## VIT_04s0008g05000 (Cytochrome b-c1 complex subunit 7), Vitis vinifera [D7SUP9]

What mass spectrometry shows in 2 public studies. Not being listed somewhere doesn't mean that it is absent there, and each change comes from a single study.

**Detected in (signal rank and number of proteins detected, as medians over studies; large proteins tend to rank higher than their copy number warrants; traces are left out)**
* leaf petiole [rank 500 of 3900 (1 study)]
* berry skin (Vitis vinifera with Vitis labrusca) [rank 250 of 820 (1 study)]
* leaf petiole (Vitis vinifera with Grapevine red blotch virus) [rank 660 of 4000 (1 study)]
* berry skin (Vitis vinifera with Vitis berlandieri with Vitis riparia) [rank 420 of 1000 (1 study)]
* berry skin [rank 670 of 1000 (1 study)]